**gpmA 2,3-bisphosphoglycerate-dependent phosphoglycerate mutase, Proteus mirabilis**

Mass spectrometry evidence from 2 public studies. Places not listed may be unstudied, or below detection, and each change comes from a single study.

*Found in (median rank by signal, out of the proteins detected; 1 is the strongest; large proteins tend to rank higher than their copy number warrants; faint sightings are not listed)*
- biofilm (Proteus mirabilis with Escherichia coli) — no. 64 of 5300 (1 study)
- biofilm (Proteus mirabilis with Escherichia coli with Enterococcus faecalis) — no. 75 of 5700 (1 study)
- biofilm (Proteus mirabilis with Enterococcus faecalis) — no. 77 of 5000 (1 study)
- cultured cells — no. 52 of 1700 (1 study)